**Lipid profile of human pancreatic cancer cell lines**

Cell lines from the Cancer Cell Line Encyclopedia that derive from pancreatic cancers were grown without treatment in serum-containing medium. Their lipids were extracted with isopropanol and measured with a targeted panel of about a hundred species on a triple quadrupole mass spectrometer in positive ion mode. The panel covers phosphatidylcholines (PC), sphingomyelins (SM), lysophospholipids (LPC, LPE), diacylglycerols (DG), triacylglycerols (TG) and cholesteryl esters (CE). Each measurement is a different cell line, so the profile averages across many tumours of the same origin.

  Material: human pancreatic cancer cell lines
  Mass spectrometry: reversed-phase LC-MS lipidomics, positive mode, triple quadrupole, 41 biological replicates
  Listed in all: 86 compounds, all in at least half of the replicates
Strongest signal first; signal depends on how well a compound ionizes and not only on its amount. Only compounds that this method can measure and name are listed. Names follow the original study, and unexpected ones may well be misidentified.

{"Name": "PC 34:1", "Seen in": "41/41"}
{"Name": "PC 36:2", "Seen in": "41/41"}
{"Name": "PC 32:1", "Seen in": "41/41"}
{"Name": "PC 34:2", "Seen in": "41/41"}
{"Name": "SM 40:1;O2", "Seen in": "41/41"}
{"Name": "PC 36:1", "Seen in": "41/41"}
{"Name": "SM 34:1;O2", "Seen in": "41/41"}
{"Name": "PC 36:3", "Seen in": "41/41"}
{"Name": "SM with a 22:1 acyl chain", "Seen in": "41/41"}
{"Name": "SM with a 24:1 acyl chain", "Seen in": "41/41"}
{"Name": "PC 32:0", "Seen in": "41/41"}
{"Name": "PC 36:4", "Seen in": "41/41"}
{"Name": "PC 38:4", "Seen in": "41/41"}
{"Name": "SM 34:2;O2", "Seen in": "41/41"}
{"Name": "PC 38:2", "Seen in": "40/41"}
{"Name": "PC 38:5", "Seen in": "41/41"}
{"Name": "PC 38:6", "Seen in": "41/41"}
{"Name": "TG 52:2", "Seen in": "40/41"}
{"Name": "CE 18:1", "Seen in": "40/41"}
{"Name": "PC 32:2", "Seen in": "41/41"}
{"Name": "LPC 16:0", "Seen in": "41/41"}
{"Name": "TG 54:3", "Seen in": "40/41"}
{"Name": "SM with a 24:0 acyl chain", "Seen in": "30/41"}
{"Name": "SM with a 14:0 acyl chain", "Seen in": "41/41"}
{"Name": "TG 54:2", "Seen in": "40/41"}
{"Name": "TG 52:1", "Seen in": "40/41"}
{"Name": "TG 50:1", "Seen in": "40/41"}
{"Name": "LPC 18:0", "Seen in": "41/41"}
{"Name": "CE 20:4", "Seen in": "40/41"}
{"Name": "TG 52:3", "Seen in": "40/41"}
{"Name": "LPC 20:3", "Seen in": "35/41"}
{"Name": "TG 50:2", "Seen in": "39/41"}
{"Name": "LPC 20:4", "Seen in": "39/41"}
{"Name": "LPC 18:1", "Seen in": "41/41"}
{"Name": "CE 18:2", "Seen in": "40/41"}
{"Name": "CE 22:6", "Seen in": "40/41"}
{"Name": "PC 34:3", "Seen in": "41/41"}
{"Name": "TG 54:4", "Seen in": "40/41"}
{"Name": "TG 56:8", "Seen in": "41/41"}
{"Name": "CE 16:1", "Seen in": "40/41"}
{"Name": "TG 56:3", "Seen in": "40/41"}
{"Name": "TG 48:1", "Seen in": "38/41"}
{"Name": "LPE 18:0", "Seen in": "39/41"}
{"Name": "SM with a 18:1 acyl chain", "Seen in": "41/41"}
{"Name": "TG 54:1", "Seen in": "33/41"}
{"Name": "PC 34:4", "Seen in": "36/41"}
{"Name": "TG 54:6", "Seen in": "40/41"}
{"Name": "TG 50:3", "Seen in": "38/41"}
{"Name": "TG 48:2", "Seen in": "40/41"}
{"Name": "SM with a 18:0 acyl chain", "Seen in": "40/41"}
{"Name": "CE 16:0", "Seen in": "40/41"}
{"Name": "DG 34:1", "Seen in": "40/41"}
{"Name": "DG 36:1", "Seen in": "40/41"}
{"Name": "DG 34:2", "Seen in": "40/41"}
{"Name": "PC 40:6", "Seen in": "33/41"}
{"Name": "TG 50:0", "Seen in": "38/41"}
{"Name": "TG 56:6", "Seen in": "28/41"}
{"Name": "TG 54:5", "Seen in": "30/41"}
{"Name": "TG 52:4", "Seen in": "32/41"}
{"Name": "CE 20:5", "Seen in": "40/41"}
{"Name": "TG 56:7", "Seen in": "32/41"}
{"Name": "TG 48:0", "Seen in": "34/41"}
{"Name": "CE 20:3", "Seen in": "39/41"}
{"Name": "TG 56:4", "Seen in": "33/41"}
{"Name": "LPE 22:6", "Seen in": "40/41"}
{"Name": "TG 56:5", "Seen in": "29/41"}
{"Name": "TG 56:2", "Seen in": "36/41"}
{"Name": "TG 54:7", "Seen in": "30/41"}
{"Name": "LPE 18:1", "Seen in": "37/41"}
{"Name": "TG 46:0", "Seen in": "26/41"}
{"Name": "DG 36:2", "Seen in": "36/41"}
{"Name": "TG 58:7", "Seen in": "37/41"}
{"Name": "LPC 22:6", "Seen in": "38/41"}
{"Name": "TG 46:1", "Seen in": "30/41"}
{"Name": "CE 18:0", "Seen in": "34/41"}
{"Name": "CE 18:3", "Seen in": "39/41"}
{"Name": "TG 58:6", "Seen in": "35/41"}
{"Name": "TG 58:8", "Seen in": "31/41"}
{"Name": "TG 52:5", "Seen in": "24/41"}
{"Name": "LPE 20:4", "Seen in": "27/41"}
{"Name": "SM with a 18:2 acyl chain", "Seen in": "25/41"}
{"Name": "CE 14:0", "Seen in": "38/41"}
{"Name": "LPC 16:1", "Seen in": "31/41"}
{"Name": "LPE 16:0", "Seen in": "36/41"}
{"Name": "TG 48:3", "Seen in": "27/41"}
{"Name": "LPC 18:2", "Seen in": "27/41"}

Phosphatidylcholines such as PC 34:1 and PC 36:2 give the strongest signals, and SM 40:1;O2 and SM 34:1;O2 are the leading sphingomyelins. Positive-mode detection favours choline-containing lipids, and each class ionizes differently, so signal rank is not a measure of relative amount across classes.